Title: Regulator of G-protein signaling 6 (Rgs6), Mus musculus

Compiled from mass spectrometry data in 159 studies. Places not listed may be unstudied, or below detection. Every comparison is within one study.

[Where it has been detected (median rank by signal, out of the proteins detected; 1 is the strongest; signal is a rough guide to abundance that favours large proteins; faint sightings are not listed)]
- nucleus accumbens [no. 720 of 3500 (2 studies, 660 to 770)]
- thalamus [no. 910 of 5200 (2 studies, 740 to 1100)]
- ventral tegmental area [no. 820 of 3200 (1 study)]
- cortex [no. 940 of 4200 (3 studies, 860 to 1600)]
- corpus callosum [no. 1100 of 5100 (2 studies, 1000 to 1100)]
- midbrain [no. 1100 of 5100 (1 study)]
- cerebral cortex [no. 1200 of 5000 (13 studies, middle half 960 to 1600)]
- striatum [no. 1300 of 5700 (7 studies, 1100 to 2400)]
- cardiac outflow tract [no. 1500 of 6200 (1 study)]
- retina [no. 1300 of 4400 (13 studies, middle half 1200 to 1600)]
- medial prefrontal cortex [no. 970 of 2400 (1 study)]
- frontal cortex [no. 1500 of 5400 (2 studies)]
- brain [no. 1400 of 4700 (40 studies, middle half 1100 to 1800)]
- forebrain [no. 1800 of 7600 (1 study)]
- prefrontal cortex [no. 1600 of 5600 (4 studies, 890 to 2100)]
- right atrium [no. 1500 of 5500 (2 studies, 910 to 2200)]
- cortico-hippocampal neurons [no. 1300 of 3800 (1 study)]
- motor cortex [no. 980 of 2100 (1 study)]
- ventral mesencephalon [no. 850 of 1500 (1 study)]
- neural retina [no. 1800 of 6200 (2 studies, 960 to 2600)]
- cerebellum [no. 1800 of 5700 (8 studies, middle half 1400 to 2500)]
- medial forebrain bundle [no. 930 of 1500 (1 study)]
- caudate putamen [no. 950 of 1500 (1 study)]
- spinal cord [no. 1600 of 3500 (3 studies, 1500 to 1900)]
- dentate gyrus [no. 2000 of 4700 (1 study)]
- left atrium [no. 2300 of 5300 (2 studies, 1800 to 2800)]
- olfactory bulb [no. 2300 of 5200 (2 studies, 2100 to 2400)]
- heart left ventricle [no. 2300 of 5100 (2 studies, 2200 to 2400)]
- hypothalamus [no. 2500 of 6000 (7 studies, 1000 to 3200)]
- hippocampus [no. 2300 of 4800 (27 studies, middle half 1700 to 2600)]
- peripheral nerve [no. 1900 of 2900 (1 study)]
- right ventricle [no. 2500 of 4900 (2 studies, 2200 to 2800)]
- left ventricle [no. 2500 of 4900 (1 study)]
- sciatic nerve [no. 2700 of 5500 (2 studies, 2300 to 3000)]
- cultured hippocampal neurons [no. 2600 of 4400 (1 study)]
- heart [no. 2900 of 5500 (5 studies, 2400 to 4600)]
- mixed forebrain culture [no. 2300 of 3300 (1 study)]
- astrocytes [no. 3400 of 6800 (2 studies, 1700 to 5000)]
- hippocampal neurons [no. 3600 of 7300 (2 studies, 3000 to 4200)]
- kidney [no. 3700 of 7400 (3 studies, 3700 to 7100)]
- stomach [no. 3900 of 7700 (1 study)]
- cortical neurons [no. 3400 of 5100 (4 studies, 1600 to 4900)]
- primary neurons [no. 5300 of 9200 (1 study)]
- kidney glomerulus [no. 6100 of 8800 (1 study)]

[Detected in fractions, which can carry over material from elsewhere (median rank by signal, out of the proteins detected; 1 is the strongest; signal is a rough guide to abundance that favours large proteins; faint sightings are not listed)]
- striatum synaptosomes, synaptosomes [no. 68 of 2500 (1 study)]
- cerebral cortex, synaptosomes [no. 620 of 8100 (1 study)]
- brain, synaptic vesicles [no. 480 of 3100 (1 study)]
- cerebral cortex, cytosol [no. 980 of 8200 (1 study)]
- striatum, synaptosomes [no. 1000 of 7800 (1 study)]
- cortical neuron neurites, neurites [no. 910 of 4500 (1 study)]
- hippocampus, synaptosomes [no. 1400 of 6600 (2 studies, 1300 to 1400)]
- hippocampus, cytosol [no. 1500 of 7800 (1 study)]
- brain, membranes [no. 1300 of 4600 (1 study)]
- cerebral cortex, synaptoneurosomes [no. 2000 of 8600 (1 study)]

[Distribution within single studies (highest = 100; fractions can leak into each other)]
- right atrium 100, left atrium 29, right ventricle 17, left ventricle 13
- brain 100, kidney 25, liver 20
- brain 100, kidney 16, liver 15
- brain 100, stomach 14, large intestine 10
- dorsal root ganglion 100, sciatic nerve 82, dorsal spinal cord 71
- tectum 100, frontal cortex 84, striatum 62, cerebellum 54, down to septum 34

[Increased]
- 4 weeks vs 1 week of age [brain of C57BL/6J mice]: 2.4× (n=9)
- Rbm20-R636Q homozygous (DCM) vs wild type, both given PBS [hearts of mice]: 1.5× (n=4)
- Rbm20 P635L knock-in vs wild type [NP-40 soluble fraction of left ventricles of 14-17 week old mice]: 2.7× (n=6)
- Rbm20 R636Q knock-in vs wild type [NP-40 soluble fraction of left ventricles of 14-17 week old mice]: 2.2× (n=6)

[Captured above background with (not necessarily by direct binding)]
- APEX2 labeling vs APEX2-negative control [streptavidin pull-downs from striatum of adult mice with APEX2 expressed in dopaminergic neurons]: quantified only in Str APEX2 (n=4)
- Anxa1-Cre APEX2 pull-down vs Cre-negative control, Lrrk2 G2019S vehicle [streptavidin pull-downs of APEX2-biotinylated proteins from the striatum of adult mice with Anxa1-Cre-targeted dopamine axons]: 7.9× (n=3)

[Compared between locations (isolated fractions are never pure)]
- isolated brain endothelial cells vs full brain tissue [Mus musculus]: 19× lower (n=4)
- cerebellum vs frontal cortex [Mus musculus]: 1.6× lower (n=8)
- hippocampus vs cerebral cortex [Mus musculus]: 5.2× lower (n=16)
- kidney vs brain [Mus musculus]: 4.1× lower (n=2)
- kidney vs brain [Mus musculus]: 6.3× lower (n=2)
- left atrium vs left ventricle [heart tissue of mice]: 2.2× higher (n=3)
- liver vs brain [Mus musculus]: 4.9× lower (n=2)
- liver vs brain [Mus musculus]: 6.7× lower (n=2)
- right atrium vs right ventricle [heart tissue of mice]: 5× higher (n=3)